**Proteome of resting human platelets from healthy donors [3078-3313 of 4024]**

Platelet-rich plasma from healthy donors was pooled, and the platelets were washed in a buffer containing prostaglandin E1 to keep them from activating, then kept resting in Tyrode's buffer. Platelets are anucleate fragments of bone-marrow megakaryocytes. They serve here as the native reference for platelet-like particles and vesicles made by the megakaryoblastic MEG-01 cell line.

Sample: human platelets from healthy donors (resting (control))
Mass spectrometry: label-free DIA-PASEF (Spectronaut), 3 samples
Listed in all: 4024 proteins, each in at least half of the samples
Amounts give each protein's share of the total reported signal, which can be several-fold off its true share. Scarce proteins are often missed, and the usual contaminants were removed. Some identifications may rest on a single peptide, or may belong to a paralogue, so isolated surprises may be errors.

Transducin beta-like protein 2 (TBL2): 13 ppm; COMM domain-containing protein 4 (COMMD4): 13 ppm; NPC intracellular cholesterol transporter 2 (NPC2): 13 ppm; Proteasome activator complex subunit 4 (PSME4): 13 ppm; NudC domain-containing protein 1 (NUDCD1): 13 ppm; Ras GTPase-activating protein nGAP (RASAL2): 13 ppm; Small ribosomal subunit protein eS17 (RPS17): 13 ppm; NEDD4-like E3 ubiquitin-protein ligase WWP1 (WWP1): 13 ppm; Guided entry of tail-anchored proteins factor CAMLG (CAMLG): 13 ppm; NADH dehydrogenase [ubiquinone] 1 beta subcomplex subunit 7 (NDUFB7): 13 ppm; DISP complex protein LRCH3 (LRCH3): 13 ppm; Delta(14)-sterol reductase LBR (LBR): 13 ppm.
Legumain (LGMN): 13 ppm; Growth factor receptor-bound protein 10 (GRB10): 13 ppm; ATP synthase mitochondrial F1 complex assembly factor 1 (ATPAF1): 13 ppm; Transmembrane protein 263 (TMEM263): 13 ppm; 5'-AMP-activated protein kinase subunit gamma-2 (PRKAG2): 13 ppm; Dolichyldiphosphatase 1 (DOLPP1): 13 ppm; Phosphatidylinositol 3-kinase catalytic subunit type 3 (PIK3C3): 13 ppm; Ankyrin repeat domain-containing protein 27 (ANKRD27): 12 ppm; Transport and Golgi organization protein 1 homolog (MIA3): 12 ppm; Epimerase family protein SDR39U1 (SDR39U1): 12 ppm; Translation initiation factor eIF2B subunit beta (EIF2B2): 12 ppm; Large ribosomal subunit protein uL16m (MRPL16): 12 ppm.
Large ribosomal subunit protein bL19m (MRPL19): 12 ppm; Serine/threonine-protein kinase PAK 1 (PAK1): 12 ppm; Glutaryl-CoA dehydrogenase, mitochondrial (GCDH): 12 ppm; Oxaloacetate tautomerase FAHD1, mitochondrial (FAHD1): 12 ppm; Interleukin-1 receptor-associated kinase 3 (IRAK3): 12 ppm; Diacylglycerol kinase epsilon (DGKE): 12 ppm; Beta-1,4-galactosyltransferase 1 (B4GALT1): 12 ppm; Solute carrier family 25 member 35 (SLC25A35): 12 ppm; COMM domain-containing protein 3 (COMMD3): 12 ppm; Vacuolar-sorting protein SNF8 (SNF8): 12 ppm; Ribosome-recycling factor, mitochondrial (MRRF): 12 ppm; Phosphatidylinositol-3,5-bisphosphate 3-phosphatase MTMR6 (MTMR6): 12 ppm.
Cofilin-2 (CFL2): 12 ppm; T-complex protein 11-like protein 1 (TCP11L1): 12 ppm; N-alpha-acetyltransferase 25, NatB auxiliary subunit (NAA25): 12 ppm; 5'-AMP-activated protein kinase subunit beta-2 (PRKAB2): 12 ppm; Lysophospholipase D GDPD1 (GDPD1): 12 ppm; Polyadenylate-binding protein 4 (PABPC4): 12 ppm; Vacuolar protein sorting-associated protein 8 homolog (VPS8): 12 ppm; EVI5-like protein (EVI5L): 12 ppm; Apolipoprotein C-I (APOC1): 12 ppm; Potassium channel subfamily K member 6 (KCNK6): 12 ppm; Protein tyrosine phosphatase type IVA 3 (PTP4A3): 12 ppm; Reversion-inducing cysteine-rich protein with Kazal motifs (RECK): 12 ppm.
E3 ubiquitin-protein ligase RNF170 (RNF170): 12 ppm; Procollagen-lysine,2-oxoglutarate 5-dioxygenase 1 (PLOD1): 12 ppm; Protein transport protein Sec24A (SEC24A): 12 ppm; CCR4-NOT transcription complex subunit 11 (CNOT11): 12 ppm; Solute carrier family 22 member 23 (SLC22A23): 12 ppm; Ubiquilin-2 (UBQLN2): 12 ppm; Deoxycytidine kinase (DCK): 12 ppm; Ubiquitin-protein ligase E3B (UBE3B): 12 ppm; GPI ethanolamine phosphate transferase 1 (PIGN): 12 ppm; Rab proteins geranylgeranyltransferase component A 1 (CHM): 12 ppm; Protein HEXIM2 (HEXIM2): 12 ppm; Small ribosomal subunit protein eS21 (RPS21): 12 ppm.
Biglycan (BGN): 12 ppm; SLC35A4 upstream open reading frame protein (SLC35A4): 12 ppm; Thiamine-triphosphatase (THTPA): 12 ppm; Peroxisomal membrane protein PEX16 (PEX16): 12 ppm; Eukaryotic translation initiation factor 4E transporter (EIF4ENIF1): 12 ppm; ATP synthase peripheral stalk subunit F6, mitochondrial (ATP5PF): 12 ppm; NAD kinase 2, mitochondrial (NADK2): 12 ppm; Phenylalanine--tRNA ligase, mitochondrial (FARS2): 12 ppm; Leucine repeat adapter protein 25 (FAM89B): 12 ppm; Iron-responsive element-binding protein 2 (IREB2): 12 ppm; Torsin-2A (TOR2A): 12 ppm; NADH dehydrogenase [ubiquinone] 1 alpha subcomplex subunit 3 (NDUFA3): 12 ppm.
Caspase recruitment domain-containing protein 9 (CARD9): 12 ppm; Phosphoribosyltransferase domain-containing protein 1 (PRTFDC1): 12 ppm; Sorting nexin-8 (SNX8): 12 ppm; Enhancer of mRNA-decapping protein 3 (EDC3): 12 ppm; Ubiquitin carboxyl-terminal hydrolase MINDY-3 (MINDY3): 12 ppm; Maleylacetoacetate isomerase (GSTZ1): 12 ppm; Programmed cell death protein 5 (PDCD5): 12 ppm; Guanylate-binding protein 4 (GBP4): 12 ppm; Probable aminopeptidase NPEPL1 (NPEPL1): 12 ppm; Protein archease (ZBTB8OS): 12 ppm; Heat shock 70 kDa protein 14 (HSPA14): 12 ppm; RNA-binding protein 38 (RBM38): 12 ppm.
Cyclin-dependent kinase 4 inhibitor D (CDKN2D): 12 ppm; Pyrroline-5-carboxylate reductase 2 (PYCR2): 12 ppm; Elongation factor G, mitochondrial (GFM1): 12 ppm; Replication protein A 14 kDa subunit (RPA3): 12 ppm; Myotubularin-related protein 9 (MTMR9): 12 ppm; Mitochondrial import inner membrane translocase subunit Tim29 (TIMM29): 12 ppm; Alpha-1,3-mannosyl-glycoprotein 4-beta-N-acetylglucosaminyltransferase B (MGAT4B): 12 ppm; Alpha-aminoadipic semialdehyde dehydrogenase (ALDH7A1): 12 ppm; ATP-binding cassette sub-family D member 1 (ABCD1): 12 ppm; Microtubule-associated protein 1B (MAP1B): 12 ppm; 14 kDa phosphohistidine phosphatase (PHPT1): 12 ppm; DNA dC->dU-editing enzyme APOBEC-3G (APOBEC3G): 12 ppm.
Mitofusin-1 (MFN1): 11 ppm; Nucleolysin TIAR (TIAL1): 11 ppm; Mitogen-activated protein kinase kinase kinase kinase 5 (MAP4K5): 11 ppm; E3 ubiquitin-protein ligase RNF123 (RNF123): 11 ppm; Mitochondrial import inner membrane translocase subunit TIM14 (DNAJC19): 11 ppm; Mitochondrial potassium channel (CCDC51): 11 ppm; COMM domain-containing protein 8 (COMMD8): 11 ppm; Transcription factor NF-E2 45 kDa subunit (NFE2): 11 ppm; Required for meiotic nuclear division protein 1 homolog (RMND1): 11 ppm; WD repeat domain phosphoinositide-interacting protein 4 (WDR45): 11 ppm; Abscission/NoCut checkpoint regulator (ZFYVE19): 11 ppm; Histone deacetylase 5 (HDAC5): 11 ppm.
RING finger protein 214 (RNF214): 11 ppm; Proton-activated chloride channel (PACC1): 11 ppm; Elongator complex protein 3 (ELP3): 11 ppm; Membrane protein FAM174A (FAM174A): 11 ppm; Endoplasmic reticulum lectin 1 (ERLEC1): 11 ppm; Piezo-type mechanosensitive ion channel component 1 (PIEZO1): 11 ppm; Cholesteryl ester transfer protein (CETP): 11 ppm; Mitochondrial import receptor subunit TOM20 homolog (TOMM20): 11 ppm; WD repeat-containing protein 48 (WDR48): 11 ppm; Nucleolar pre-ribosomal-associated protein 1 (URB1): 11 ppm; Hamartin (TSC1): 11 ppm; Proteasome assembly chaperone 2 (PSMG2): 11 ppm.
Superkiller complex protein 8 (SKIC8): 11 ppm; Membrane-bound acylglycerophosphatidylinositol O-acyltransferase MBOAT7 (MBOAT7): 11 ppm; Zinc finger protein basonuclin-2 (BNC2): 11 ppm; TBC1 domain family member 24 (TBC1D24): 11 ppm; Activating signal cointegrator 1 complex subunit 2 (ASCC2): 11 ppm; Lamina-associated polypeptide 2, isoforms beta/gamma (TMPO): 11 ppm; Steroid receptor RNA activator 1 (SRA1): 11 ppm; Inositol hexakisphosphate and diphosphoinositol-pentakisphosphate kinase 2 (PPIP5K2): 11 ppm; Peptidyl-tRNA hydrolase 2, mitochondrial (PTRH2): 11 ppm; Polyisoprenoid diphosphate/phosphate phosphohydrolase PLPP6 (PLPP6): 11 ppm; Rho GTPase-activating protein 35 (ARHGAP35): 11 ppm; 3'-5' RNA helicase YTHDC2 (YTHDC2): 11 ppm.
Protein PRRC2B (PRRC2B): 11 ppm; ADP-ribosyl cyclase/cyclic ADP-ribose hydrolase 1 (CD38): 11 ppm; Activating signal cointegrator 1 complex subunit 1 (ASCC1): 11 ppm; E3 ubiquitin-protein ligase SMURF1 (SMURF1): 11 ppm; Mitochondrial dicarboxylate carrier (SLC25A10): 11 ppm; Small VCP/p97-interacting protein (SVIP): 11 ppm; Caspase-8 (CASP8): 11 ppm; Branched-chain-amino-acid aminotransferase, cytosolic (BCAT1): 11 ppm; Dedicator of cytokinesis protein 6 (DOCK6): 11 ppm; Tyrosine-protein kinase Fgr (FGR): 11 ppm; Cancer-related nucleoside-triphosphatase (NTPCR): 11 ppm; Solute carrier organic anion transporter family member 3A1 (SLCO3A1): 11 ppm.
1-acylglycerol-3-phosphate O-acyltransferase ABHD5 (ABHD5): 11 ppm; Fermitin family homolog 2 (FERMT2): 11 ppm; GATOR1 complex protein DEPDC5 (DEPDC5): 11 ppm; MYG1 exonuclease (MYG1): 11 ppm; Vacuolar protein sorting-associated protein 37C (VPS37C): 11 ppm; 3-hydroxyisobutyrate dehydrogenase, mitochondrial (HIBADH): 11 ppm; Phosphatase and actin regulator 2 (PHACTR2): 11 ppm; Sorting nexin-11 (SNX11): 11 ppm; Aldehyde dehydrogenase X, mitochondrial (ALDH1B1): 11 ppm; EH domain-containing protein 2 (EHD2): 11 ppm; DnaJ homolog subfamily C member 8 (DNAJC8): 11 ppm; Small nuclear ribonucleoprotein E (SNRPE): 11 ppm.
UDP-glucuronic acid decarboxylase 1 (UXS1): 11 ppm; DmX-like protein 1 (DMXL1): 11 ppm; Secernin-3 (SCRN3): 11 ppm; Tetraspanin-2 (TSPAN2): 11 ppm; Ethylmalonyl-CoA decarboxylase (ECHDC1): 11 ppm; Microsomal glutathione S-transferase 1 (MGST1): 10 ppm; Isoaspartyl peptidase/L-asparaginase (ASRGL1): 10 ppm; Endoribonuclease Dicer (DICER1): 10 ppm; Heat shock 70 kDa protein 4L (HSPA4L): 10 ppm; WAS/WASL-interacting protein family member 2 (WIPF2): 10 ppm; DnaJ homolog subfamily C member 1 (DNAJC1): 10 ppm; E3 ubiquitin-protein ligase makorin-1 (MKRN1): 10 ppm.
RAC-gamma serine/threonine-protein kinase (AKT3): 10 ppm; RalA-binding protein 1 (RALBP1): 10 ppm; TSC22 domain family protein 2 (TSC22D2): 10 ppm; Neurolysin, mitochondrial (NLN): 10 ppm; 5-phosphohydroxy-L-lysine phospho-lyase (PHYKPL): 10 ppm; Cytochrome c oxidase assembly factor 6 homolog (COA6): 10 ppm; Dedicator of cytokinesis protein 1 (DOCK1): 10 ppm; Armadillo repeat-containing protein 10 (ARMC10): 10 ppm; Target of rapamycin complex 2 subunit MAPKAP1 (MAPKAP1): 10 ppm; Protein disulfide isomerase CRELD1 (CRELD1): 10 ppm; MAP/microtubule affinity-regulating kinase 3 (MARK3): 10 ppm; Thioredoxin-like protein 4B (TXNL4B): 10 ppm.
AP-4 complex subunit sigma-1 (AP4S1): 10 ppm; Interferon-induced protein with tetratricopeptide repeats 5 (IFIT5): 10 ppm; Opioid growth factor receptor (OGFR): 10 ppm; Golgi pH regulator A (GPR89A/GPR89B): 10 ppm; Kazrin (KAZN): 10 ppm; Alpha-2A adrenergic receptor (ADRA2A): 10 ppm; Signal-induced proliferation-associated protein 1 (SIPA1): 10 ppm; ERO1-like protein alpha (ERO1A): 10 ppm; Endoplasmic reticulum-Golgi intermediate compartment protein 3 (ERGIC3): 10 ppm; Nucleotide sugar transporter SLC35D2 (SLC35D2): 10 ppm; Ubiquitin-like protein ATG12 (ATG12): 10 ppm; Reelin (RELN): 10 ppm.
Alpha-tocopherol transfer protein-like (TTPAL): 10 ppm; Kallistatin (SERPINA4): 10 ppm; Thioredoxin domain-containing protein 9 (TXNDC9): 10 ppm; Tight junction-associated protein 1 (TJAP1): 10 ppm; Zinc finger CCCH domain-containing protein 7B (ZC3H7B): 10 ppm; Merlin (NF2): 10 ppm; Thyroid receptor-interacting protein 11 (TRIP11): 10 ppm; GATOR2 complex protein MIOS (MIOS): 10 ppm; Enoyl-[acyl-carrier-protein] reductase, mitochondrial (MECR): 10 ppm; ARF GTPase-activating protein GIT2 (GIT2): 10 ppm; Aminomethyltransferase, mitochondrial (AMT): 10 ppm; Protein NipSnap homolog 1 (NIPSNAP1): 10 ppm.
Oxysterol-binding protein-related protein 3 (OSBPL3): 10 ppm; Adhesion G-protein coupled receptor G2 (ADGRG2): 10 ppm; Putative protein SNX29P2 (SNX29P2/SNX29): 10 ppm; Coenzyme Q-binding protein COQ10 homolog B, mitochondrial (COQ10B): 10 ppm; Protein YIF1B (YIF1B): 10 ppm; Ragulator complex protein LAMTOR4 (LAMTOR4): 9.9 ppm; Rab GTPase-activating protein 1-like (RABGAP1L): 9.9 ppm; Vacuolar protein sorting-associated protein 54 (VPS54): 9.9 ppm; E3 ubiquitin-protein ligase HECTD1 (HECTD1): 9.9 ppm; Zinc-regulated GTPase metalloprotein activator 1B (ZNG1B/ZNG1A): 9.9 ppm; Rhomboid-related protein 4 (RHBDD1): 9.9 ppm; Receptor expression-enhancing protein 4 (REEP4): 9.9 ppm.
UBX domain-containing protein 7 (UBXN7): 9.9 ppm; E3 ubiquitin ligase TRIM40 (TRIM40): 9.9 ppm; Conserved oligomeric Golgi complex subunit 3 (COG3): 9.8 ppm; WD repeat domain phosphoinositide-interacting protein 1 (WIPI1): 9.8 ppm; Dihydroorotate dehydrogenase (quinone), mitochondrial (DHODH): 9.8 ppm; Ganglioside-induced differentiation-associated protein 1 (GDAP1): 9.8 ppm; Volume-regulated anion channel subunit LRRC8B (LRRC8B): 9.8 ppm; Biogenesis of lysosome-related organelles complex 1 subunit 5 (BLOC1S5): 9.8 ppm; CD166 antigen (ALCAM): 9.8 ppm; Rho GTPase-activating protein 5 (ARHGAP5): 9.8 ppm; Beta-galactoside alpha-2,6-sialyltransferase 1 (ST6GAL1): 9.8 ppm; Homeobox protein cut-like 1 (CUX1): 9.8 ppm.
RUS family member 1 (RUSF1): 9.8 ppm; Probable E3 ubiquitin-protein ligase HECTD4 (HECTD4): 9.7 ppm; Transmembrane 9 superfamily member 1 (TM9SF1): 9.7 ppm; N-acetylgalactosaminyltransferase 7 (GALNT7): 9.7 ppm; RNA-binding protein FXR1 (FXR1): 9.7 ppm; Elongation factor Ts, mitochondrial (TSFM): 9.7 ppm; Early activation antigen CD69 (CD69): 9.7 ppm; Arginase-1 (ARG1): 9.6 ppm.